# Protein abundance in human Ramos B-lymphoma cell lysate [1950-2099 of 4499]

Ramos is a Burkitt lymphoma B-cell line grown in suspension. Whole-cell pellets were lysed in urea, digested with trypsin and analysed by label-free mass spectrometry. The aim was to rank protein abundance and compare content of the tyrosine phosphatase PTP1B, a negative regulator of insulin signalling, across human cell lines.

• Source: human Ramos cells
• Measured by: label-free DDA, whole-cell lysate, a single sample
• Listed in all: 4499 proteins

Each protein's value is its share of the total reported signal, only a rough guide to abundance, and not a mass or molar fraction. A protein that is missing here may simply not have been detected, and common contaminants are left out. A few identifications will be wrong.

1950. VASP — 40 ppm
1951. CD2BP2 — 40 ppm
1952. PSMG3 — 40 ppm
1953. CTPS2 — 40 ppm
1954. RIF1 — 40 ppm
1955. GALNT2 — 40 ppm
1956. GSR — 40 ppm
1957. PPP1R10 — 40 ppm
1958. AP2A2 — 40 ppm
1959. GNAS — 39 ppm
1960. PRPF38A — 39 ppm
1961. DNAJC13 — 39 ppm
1962. IWS1 — 39 ppm
1963. ASH2L — 39 ppm
1964. PPAN — 39 ppm
1965. CPT2 — 39 ppm
1966. BRD4 — 39 ppm
1967. AP3D1 — 39 ppm
1968. MTA1 — 39 ppm
1969. MYO18A — 39 ppm
1970. FBXO22 — 39 ppm
1971. GATC — 39 ppm
1972. IMPDH1 — 39 ppm
1973. GLMN — 39 ppm
1974. MRPS18B — 39 ppm
1975. SEH1L — 39 ppm
1976. OGA — 39 ppm
1977. GRIPAP1 — 39 ppm
1978. MEMO1 — 39 ppm
1979. ARL8B — 39 ppm
1980. WDR74 — 39 ppm
1981. CDC27 — 39 ppm
1982. PLCG1 — 39 ppm
1983. GINS4 — 39 ppm
1984. UBE2E2 — 39 ppm
1985. TARS2 — 39 ppm
1986. ARFGAP2 — 39 ppm
1987. CFAP298 — 39 ppm
1988. USP11 — 39 ppm
1989. YTHDC2 — 39 ppm
1990. PRDX4 — 38 ppm
1991. BAZ1B — 38 ppm
1992. DLGAP5 — 38 ppm
1993. ATP6V0D1 — 38 ppm
1994. MRPS21 — 38 ppm
1995. ROCK1 — 38 ppm
1996. RFK — 38 ppm
1997. MOB1A — 38 ppm
1998. FTO — 38 ppm
1999. PPFIBP2 — 38 ppm
2000. NUP153 — 38 ppm
2001. RNF20 — 38 ppm
2002. PTPN1 — 38 ppm
2003. RCOR1 — 38 ppm
2004. PDLIM3 — 38 ppm
2005. SACM1L — 38 ppm
2006. PM20D2 — 38 ppm
2007. ALDH16A1 — 38 ppm
2008. HGH1 — 38 ppm
2009. GBE1 — 37 ppm
2010. POLDIP3 — 37 ppm
2011. GTF3C4 — 37 ppm
2012. SMAD1 — 37 ppm
2013. MRPL24 — 37 ppm
2014. CDK2 — 37 ppm
2015. LYN — 37 ppm
2016. ABHD14B — 37 ppm
2017. CTR9 — 37 ppm
2018. LEO1 — 37 ppm
2019. AAMP — 37 ppm
2020. PDE6D — 37 ppm
2021. NOL9 — 37 ppm
2022. CYB5B — 37 ppm
2023. POMP — 37 ppm
2024. WASHC2C — 37 ppm
2025. PRDM10 — 37 ppm
2026. SMAP2 — 37 ppm
2027. MRPL50 — 37 ppm
2028. CCDC6 — 37 ppm
2029. VIM — 37 ppm
2030. DCTN4 — 37 ppm
2031. ANKRD17 — 37 ppm
2032. GLB1 — 37 ppm
2033. RELA — 36 ppm
2034. ZFAND6 — 36 ppm
2035. CIAO2B — 36 ppm
2036. GID8 — 36 ppm
2037. GIT2 — 36 ppm
2038. NCBP2 — 36 ppm
2039. LZIC — 36 ppm
2040. GNAI3 — 36 ppm
2041. VCPIP1 — 36 ppm
2042. RABGGTA — 36 ppm
2043. MAPK14 — 36 ppm
2044. KDM3B — 36 ppm
2045. QKI — 36 ppm
2046. BCKDHA — 36 ppm
2047. NOC3L — 36 ppm
2048. PAAF1 — 36 ppm
2049. MDC1 — 36 ppm
2050. RBM15 — 36 ppm
2051. GALE — 36 ppm
2052. GPATCH4 — 36 ppm
2053. SQSTM1 — 36 ppm
2054. MRPS11 — 36 ppm
2055. BCAT2 — 36 ppm
2056. LNPEP — 36 ppm
2057. STAG2 — 35 ppm
2058. THG1L — 35 ppm
2059. CCNA2 — 35 ppm
2060. PAK1IP1 — 35 ppm
2061. ARHGAP45 — 35 ppm
2062. ACP6 — 35 ppm
2063. GAPVD1 — 35 ppm
2064. NDUFB10 — 35 ppm
2065. MRPS15 — 35 ppm
2066. RAB18 — 35 ppm
2067. GOT2 — 35 ppm
2068. RAB3GAP1 — 35 ppm
2069. COX7C — 35 ppm
2070. HIBCH — 35 ppm
2071. NUP58 — 35 ppm
2072. KIF4A — 35 ppm
2073. SFXN1 — 35 ppm
2074. EED — 35 ppm
2075. ARHGEF7 — 35 ppm
2076. NCOA5 — 35 ppm
2077. PPP1R12A — 35 ppm
2078. IFT27 — 35 ppm
2079. RIOX2 — 35 ppm
2080. ATP5MK — 35 ppm
2081. DPF2 — 35 ppm
2082. CHCHD3 — 35 ppm
2083. USP48 — 35 ppm
2084. VDAC3 — 35 ppm
2085. ASPSCR1 — 35 ppm
2086. TBRG4 — 35 ppm
2087. PURA — 34 ppm
2088. RAB3IP — 34 ppm
2089. TATDN1 — 34 ppm
2090. CEBPZ — 34 ppm
2091. PDPR — 34 ppm
2092. TBL2 — 34 ppm
2093. USP9X — 34 ppm
2094. CUX1 — 34 ppm
2095. YJU2 — 34 ppm
2096. LARP4 — 34 ppm
2097. DNAJB6 — 34 ppm
2098. JAK1 — 34 ppm
2099. NSUN5 — 34 ppm